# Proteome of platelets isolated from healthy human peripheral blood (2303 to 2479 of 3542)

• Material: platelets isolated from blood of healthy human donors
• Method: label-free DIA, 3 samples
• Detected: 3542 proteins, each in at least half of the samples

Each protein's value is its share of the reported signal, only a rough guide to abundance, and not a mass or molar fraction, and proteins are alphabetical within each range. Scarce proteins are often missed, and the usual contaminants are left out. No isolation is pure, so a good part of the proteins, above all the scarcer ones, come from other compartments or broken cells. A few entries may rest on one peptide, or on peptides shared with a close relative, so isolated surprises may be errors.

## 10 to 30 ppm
ABHD5 (1-acylglycerol-3-phosphate O-acyltransferase ABHD5) [Q8WTS1]: usual location: cytoplasm and lipid droplet; ACVR1 (Activin receptor type-1) [Q04771]: usual location: membrane; ALDH3A2 (Aldehyde dehydrogenase family 3 member A2) [P51648]: usual location: microsome membrane and endoplasmic reticulum; ALDH7A1 (Alpha-aminoadipic semialdehyde dehydrogenase) [P49419]: usual location: cytoplasm and cytosol; ALG1 (Chitobiosyldiphosphodolichol beta-mannosyltransferase) [Q9BT22]: usual location: endoplasmic reticulum; AMDHD2 (N-acetylglucosamine-6-phosphate deacetylase) [Q9Y303]; APLP2 (Amyloid beta precursor like protein 2) [Q06481]: usual location: cell membrane and nucleus; APOA2 (Apolipoprotein A-II) [P02652]: usual location: secreted; ARFGAP1 (ADP-ribosylation factor GTPase-activating protein 1) [Q8N6T3]: usual location: cytoplasm and Golgi; ARIH2 (E3 ubiquitin-protein ligase ARIH2) [O95376]: usual location: nucleus and cytoplasm; ASMTL (Probable bifunctional dTTP/UTP pyrophosphatase/methyltransferase protein) [O95671]; ATG2B (Autophagy-related protein 2 homolog B) [Q96BY7]: usual location: preautophagosomal structure membrane and lipid droplet.
ATOX1 (Copper transport protein ATOX1) [O00244]; ATP6AP1 (V-type proton ATPase subunit S1) [Q15904]: usual location: endoplasmic reticulum and cytoplasmic vesicle; ATP6V1F (V-type proton ATPase subunit F) [Q16864]: usual location: cytoplasmic vesicle and secretory vesicle; ATXN10 (Ataxin-10) [Q9UBB4]: usual location: cytoplasm and perinuclear region; BABAM1 (BRISC and BRCA1-A complex member 1) [Q9NWV8]: usual location: cytoplasm and nucleus; BANK1 (B-cell scaffold protein with ankyrin repeats) [Q8NDB2]; BCAP29 (B-cell receptor-associated protein 29) [Q9UHQ4]: usual location: endoplasmic reticulum; BCAS3 (BCAS3 microtubule associated cell migration factor) [Q9H6U6]: usual location: nucleus and cytoplasm; BLOC1S4 (Biogenesis of lysosome-related organelles complex 1 subunit 4) [Q9NUP1]: usual location: cytoplasm; BOLA2 (BolA-like protein 2) [Q9H3K6]: usual location: cytoplasm and nucleus; BZW1 (eIF5-mimic protein 2) [Q7L1Q6]; CAMK2D (Calcium/calmodulin-dependent protein kinase type II subunit delta) [Q13557]: usual location: cell membrane and sarcolemma.
CARMIL1 (F-actin-uncapping protein LRRC16A) [Q5VZK9]: usual location: cytoplasm and cytoskeleton; CARS1 (Cysteine--tRNA ligase, cytoplasmic) [P49589]: usual location: cytoplasm; CCDC22 (Coiled-coil domain-containing protein 22) [O60826]: usual location: endosome and cytoplasm; CCDC47 (PAT complex subunit CCDC47) [Q96A33]: usual location: endoplasmic reticulum and rough endoplasmic reticulum membrane; CDV3 (Protein CDV3 homolog) [Q9UKY7]: usual location: cytoplasm; CHMP1A (Charged multivesicular body protein 1a) [Q9HD42]: usual location: cytoplasm and endosome membrane; CHMP2B (Charged multivesicular body protein 2b) [Q9UQN3]: usual location: cytoplasm and cytosol; CHUK (Inhibitor of nuclear factor kappa-B kinase subunit alpha) [O15111]: usual location: cytoplasm and nucleus; CNDP1 (Beta-Ala-His dipeptidase) [Q96KN2]: usual location: secreted; CNST (Consortin) [Q6PJW8]: usual location: cell membrane and Golgi; COL8A2 (Collagen alpha-2(VIII) chain) [P25067]: usual location: secreted and extracellular space; COLEC11 (Collectin-11) [Q9BWP8]: usual location: secreted.
CPEB4/CPEB2/CPEB3 (Cytoplasmic polyadenylation element-binding protein 4) [Q17RY0]: usual location: cytoplasm and cell projection; CPN2 (Carboxypeptidase N subunit 2) [P22792]: usual location: secreted; CPSF3 (Cleavage and polyadenylation specificity factor subunit 3) [Q9UKF6]: usual location: nucleus; CTDSPL (CTD small phosphatase-like protein) [O15194]: usual location: nucleus; CYBC1 (Cytochrome b-245 chaperone 1) [Q9BQA9]: usual location: endoplasmic reticulum; DBN1 (Drebrin) [Q16643]: usual location: cytoplasm and cell projection; DCAF7 (DDB1- and CUL4-associated factor 7) [P61962]: usual location: cytoplasm and nucleus; DCAF8 (DDB1- and CUL4-associated factor 8) [Q5TAQ9]: usual location: nucleus and cytoplasm; DDT (D-dopachrome decarboxylase) [P30046]: usual location: cytoplasm; DENND4A (C-myc promoter-binding protein) [Q7Z401]: usual location: nucleus; DICER1 (Endoribonuclease Dicer) [Q9UPY3]: usual location: cytoplasm and perinuclear region; DNAJA1 (DnaJ homolog subfamily A member 1) [P31689]: usual location: membrane and cytoplasm.
DNAJC13 (DnaJ homolog subfamily C member 13) [O75165]: usual location: early endosome and early endosome membrane; DPM1 (Dolichol-phosphate mannosyltransferase subunit 1) [O60762]: usual location: endoplasmic reticulum; DPP9 (Dipeptidyl peptidase 9) [Q86TI2]: usual location: cytoplasm and cytosol; ECHDC1 (Ethylmalonyl-CoA decarboxylase) [Q9NTX5]: usual location: cytoplasm and cytosol; EIF1AX (Eukaryotic translation initiation factor 1A, X-chromosomal) [P47813]: usual location: cytoplasm; ENOPH1 (Enolase-phosphatase E1) [Q9UHY7]: usual location: cytoplasm and nucleus; EPRS1 (Bifunctional glutamate/proline--tRNA ligase) [P07814]: usual location: cytoplasm and cytosol; EXOC1 (Exocyst complex component 1) [Q9NV70]: usual location: midbody and midbody ring; F2RL3 (Proteinase-activated receptor 4) [Q96RI0]: usual location: cell membrane; FAM114A2 (Protein FAM114A2) [Q9NRY5]; FAM3C (Protein FAM3C) [Q92520]: usual location: secreted and cytoplasmic vesicle; FKBP1B (Peptidyl-prolyl cis-trans isomerase FKBP1B) [P68106]: usual location: cytoplasm and sarcoplasmic reticulum.
FSCN1 (Fascin) [Q16658]: usual location: cytoplasm and cytosol; G3BP2 (Ras GTPase-activating protein-binding protein 2) [Q9UN86]: usual location: cytoplasm and stress granule; GALNT7 (N-acetylgalactosaminyltransferase 7) [Q86SF2]: usual location: Golgi; GAMT (Guanidinoacetate N-methyltransferase) [Q14353]; GBA1 (Lysosomal acid glucosylceramidase) [P04062]: usual location: lysosome; GIGYF2 (GRB10-interacting GYF protein 2) [Q6Y7W6]; GLUL (Glutamine synthetase) [P15104]: usual location: cytoplasm and cytosol; GOLPH3 (Golgi phosphoprotein 3) [Q9H4A6]: usual location: Golgi and mitochondrion; GON7 (EKC/KEOPS complex subunit GON7) [Q9BXV9]: usual location: nucleus; GPSM3 (G-protein-signaling modulator 3) [Q9Y4H4]: usual location: cytoplasm; GSTT1 (Glutathione S-transferase theta-1) [P30711]: usual location: cytoplasm; HECTD3 (E3 ubiquitin-protein ligase HECTD3) [Q5T447]: usual location: cytoplasm and perinuclear region.
HECTD4 (Probable E3 ubiquitin-protein ligase HECTD4) [Q9Y4D8]: usual location: membrane; HERC4 (Probable E3 ubiquitin-protein ligase HERC4) [Q5GLZ8]: usual location: cytoplasm and cytosol; HGS (Hepatocyte growth factor-regulated tyrosine kinase substrate) [O14964]: usual location: cytoplasm and early endosome membrane; HINT3 (Adenosine 5'-monophosphoramidase HINT3) [Q9NQE9]: usual location: cytoplasm and nucleus; HSPA1L (Heat shock 70 kDa protein 1-like) [P34931]; IDH3B (Isocitrate dehydrogenase [NAD] subunit beta, mitochondrial) [O43837]: usual location: mitochondrion; IFIT5 (Interferon-induced protein with tetratricopeptide repeats 5) [Q13325]: usual location: cell projection and ruffle membrane; IGF2BP2 (Insulin-like growth factor 2 mRNA-binding protein 2) [Q9Y6M1]: usual location: nucleus and cytoplasm; IGHG3 (Immunoglobulin heavy constant gamma 3) [P01860]: usual location: secreted and cell membrane; IGHG4 (Immunoglobulin heavy constant gamma 4) [P01861]: usual location: secreted and cell membrane; IGLV2-11 (Immunoglobulin lambda variable 2-11) [P01706]: usual location: secreted and cell membrane; IQGAP1 (Ras GTPase-activating-like protein IQGAP1) [P46940]: usual location: cell membrane and nucleus.
IRF3 (Interferon regulatory factor 3) [Q14653]: usual location: cytoplasm and nucleus; ISOC1 (Isochorismatase domain-containing protein 1) [Q96CN7]; ITFG1 (T-cell immunomodulatory protein) [Q8TB96]: usual location: secreted and membrane; ITPRID2 (Protein ITPRID2) [P28290]: usual location: cytoplasm; JAK3 (Tyrosine-protein kinase JAK3) [P52333]: usual location: endomembrane system and cytoplasm; KIAA0930 (Uncharacterized protein KIAA0930) [Q6ICG6]; KPNA1 (Importin subunit alpha-5) [P52294]: usual location: cytoplasm and nucleus; KPNA3 (Importin subunit alpha-4) [O00505]: usual location: cytoplasm and nucleus; LAMB1 (Laminin subunit beta-1) [P07942]: usual location: secreted and extracellular space; LCMT1 (Leucine carboxyl methyltransferase 1) [Q9UIC8]; LGALS12 (Galectin-12) [Q96DT0]: usual location: nucleus; LLGL1 (Lethal(2) giant larvae protein homolog 1) [Q15334]: usual location: early endosome membrane and Golgi.
LNPEP (Leucyl-cystinyl aminopeptidase) [Q9UIQ6]: usual location: cell membrane and secreted; LPA (Apolipoprotein(a)) [P08519]; LPGAT1 (Acyl-CoA:lysophosphatidylglycerol acyltransferase 1) [Q92604]: usual location: endoplasmic reticulum; LRPPRC (Leucine-rich PPR motif-containing protein, mitochondrial) [P42704]: usual location: mitochondrion and nucleus; LRRFIP1 (Leucine-rich repeat flightless-interacting protein 1) [Q32MZ4]: usual location: nucleus and cytoplasm; MAP3K5 (Mitogen-activated protein kinase kinase kinase 5) [Q99683]: usual location: cytoplasm and endoplasmic reticulum; MAP4 (Microtubule-associated protein 4) [P27816]: usual location: cytoplasm and cytoskeleton; MGMT (Methylated-DNA--protein-cysteine methyltransferase) [P16455]: usual location: nucleus; MKNK1 (MAP kinase-interacting serine/threonine-protein kinase 1) [Q9BUB5]: usual location: cytoplasm and nucleus; MRPL3 (Large ribosomal subunit protein uL3m) [P09001]: usual location: mitochondrion; MRPL45 (Large ribosomal subunit protein mL45) [Q9BRJ2]: usual location: mitochondrion; MRPL49 (Large ribosomal subunit protein mL49) [Q13405]: usual location: mitochondrion.
MRPL50 (Large ribosomal subunit protein mL50) [Q8N5N7]: usual location: mitochondrion; MYCBP (c-Myc-binding protein) [Q99417]: usual location: cytoplasm and nucleus; NAT1 (Arylamine N-acetyltransferase 1) [P18440]: usual location: cytoplasm; NDUFS6 (NADH dehydrogenase [ubiquinone] iron-sulfur protein 6, mitochondrial) [O75380]: usual location: mitochondrion; NIBAN1 (Protein Niban 1) [Q9BZQ8]: usual location: cytoplasm and membrane; NOMO3/NOMO1/NOMO2 (BOS complex subunit NOMO3) [P69849]: usual location: endoplasmic reticulum; NPEPL1 (Probable aminopeptidase NPEPL1) [Q8NDH3]; NUDCD1 (NudC domain-containing protein 1) [Q96RS6]: usual location: cytoplasm and nucleus; ORAI1 (Calcium release-activated calcium channel protein 1) [Q96D31]: usual location: cell membrane and basolateral cell membrane; PAAF1 (Proteasomal ATPase-associated factor 1) [Q9BRP4]; PARVG (Gamma-parvin) [Q9HBI0]: usual location: cell junction and focal adhesion; PCYT2 (Ethanolamine-phosphate cytidylyltransferase) [Q99447].
PDE12 (2',5'-phosphodiesterase 12) [Q6L8Q7]: usual location: mitochondrion; PDE6D (Retinal rod rhodopsin-sensitive cGMP 3',5'-cyclic phosphodiesterase subunit delta) [O43924]: usual location: cytoplasm and cytosol; PFKM (ATP-dependent 6-phosphofructokinase, muscle type) [P08237]: usual location: cytoplasm; PITRM1 (Presequence protease, mitochondrial) [Q5JRX3]: usual location: mitochondrion; PMPCA (Mitochondrial-processing peptidase subunit alpha) [Q10713]: usual location: mitochondrion; PPID (Peptidyl-prolyl cis-trans isomerase D) [Q08752]: usual location: cytoplasm and nucleus; PPME1 (Protein phosphatase methylesterase 1) [Q9Y570]; PPOX (Protoporphyrinogen oxidase) [P50336]: usual location: mitochondrion; PRTFDC1 (Phosphoribosyltransferase domain-containing protein 1) [Q9NRG1]; PSMG3 (Proteasome assembly chaperone 3) [Q9BT73]; RAB3GAP1 (Rab3 GTPase-activating protein catalytic subunit) [Q15042]: usual location: cytoplasm and endoplasmic reticulum; RABGAP1 (Rab GTPase-activating protein 1) [Q9Y3P9]: usual location: cytoplasm and cytosol.
RAD23A (UV excision repair protein RAD23 homolog A) [P54725]: usual location: nucleus; RDH13 (Retinol dehydrogenase 13) [Q8NBN7]: usual location: mitochondrion; RGCC (Regulator of cell cycle RGCC) [Q9H4X1]: usual location: cytoplasm and nucleus; RIPK2 (Receptor-interacting serine/threonine-protein kinase 2) [O43353]: usual location: cytoplasm and cell membrane; RRBP1 (Ribosome-binding protein 1) [Q9P2E9]: usual location: endoplasmic reticulum; SAV1 (Protein salvador homolog 1) [Q9H4B6]: usual location: nucleus and cytoplasm; SCRN3 (Secernin-3) [Q0VDG4]; SEC23B (Protein transport protein Sec23B) [Q15437]: usual location: cytoplasmic vesicle and copii-coated vesicle membrane; SEC63 (Translocation protein SEC63 homolog) [Q9UGP8]: usual location: endoplasmic reticulum; SETD3 (Actin-histidine N-methyltransferase) [Q86TU7]: usual location: cytoplasm and nucleus; SFXN2 (Sideroflexin-2) [Q96NB2]: usual location: mitochondrion; SHC1 (SHC-transforming protein 1) [P29353]: usual location: cytoplasm and cell junction.
SKIC2 (Superkiller complex protein 2) [Q15477]: usual location: nucleus and cytoplasm; SLC25A3 (Solute carrier family 25 member 3) [Q00325]: usual location: mitochondrion; SMAP1 (Stromal membrane-associated protein 1) [Q8IYB5]: usual location: cell membrane; SNX27 (Sorting nexin-27) [Q96L92]: usual location: early endosome membrane and cytoplasm; SPAG9 (C-Jun-amino-terminal kinase-interacting protein 4) [O60271]: usual location: cytoplasm and perinuclear region; STX12 (Syntaxin-12) [Q86Y82]: usual location: endosome membrane and Golgi; STX16 (Syntaxin-16) [O14662]: usual location: Golgi and cytoplasm; SYAP1 (Synapse-associated protein 1) [Q96A49]: usual location: cytoplasm and perinuclear region; TACO1 (Translational activator of cytochrome c oxidase 1) [Q9BSH4]: usual location: mitochondrion; TBC1D9B (TBC1 domain family member 9B) [Q66K14]: usual location: membrane; TBL1XR1 (F-box-like/WD repeat-containing protein TBL1XR1) [Q9BZK7]: usual location: nucleus; THOP1 (Thimet oligopeptidase) [P52888]: usual location: cytoplasm.
TIMM9 (Mitochondrial import inner membrane translocase subunit Tim9) [Q9Y5J7]: usual location: mitochondrion; TMEM258 (Dolichyl-diphosphooligosaccharide--protein glycosyltransferase subunit TMEM258) [P61165]: usual location: membrane and endoplasmic reticulum; TOMM40 (Mitochondrial import receptor subunit TOM40 homolog) [O96008]: usual location: mitochondrion; TP53RK (EKC/KEOPS complex subunit TP53RK) [Q96S44]: usual location: cytoplasm and nucleus; TPRKB (EKC/KEOPS complex subunit TPRKB) [Q9Y3C4]: usual location: cytoplasm and cytosol; TUBB6 (Tubulin beta-6 chain) [Q9BUF5]: usual location: cytoplasm and cytoskeleton; TUBGCP2 (Gamma-tubulin complex component 2) [Q9BSJ2]: usual location: cytoplasm and cytoskeleton; TUBGCP3 (Gamma-tubulin complex component 3) [Q96CW5]: usual location: cytoplasm and cytoskeleton; UBE2F (NEDD8-conjugating enzyme UBE2F) [Q969M7]; USP7 (Ubiquitin carboxyl-terminal hydrolase 7) [Q93009]: usual location: nucleus and cytoplasm; VAMP3 (Vesicle-associated membrane protein 3) [Q15836]: usual location: early endosome membrane and recycling endosome membrane; VAPA (Vesicle-associated membrane protein-associated protein A) [Q9P0L0]: usual location: endoplasmic reticulum and cell membrane.
VPS13C (Intermembrane lipid transfer protein VPS13C) [Q709C8]: usual location: mitochondrion and lipid droplet; VPS41 (Vacuolar protein sorting-associated protein 41 homolog) [P49754]: usual location: endosome membrane and late endosome membrane; VPS53 (Vacuolar protein sorting-associated protein 53 homolog) [Q5VIR6]: usual location: Golgi and endosome membrane; WDR11 (WD repeat-containing protein 11) [Q9BZH6]: usual location: cytoplasm and cytoskeleton; WDR37 (WD repeat-containing protein 37) [Q9Y2I8]: usual location: cytoplasm and nucleus; WDR45 (WD repeat domain phosphoinositide-interacting protein 4) [Q9Y484]: usual location: preautophagosomal structure and cytoplasm; YKT6 (Synaptobrevin homolog YKT6) [O15498]: usual location: cytoplasm and cytosol; ZMPSTE24 (CAAX prenyl protease 1 homolog) [O75844]: usual location: endoplasmic reticulum and nucleus; ZNF605 (Zinc finger protein 605) [Q86T29]: usual location: nucleus.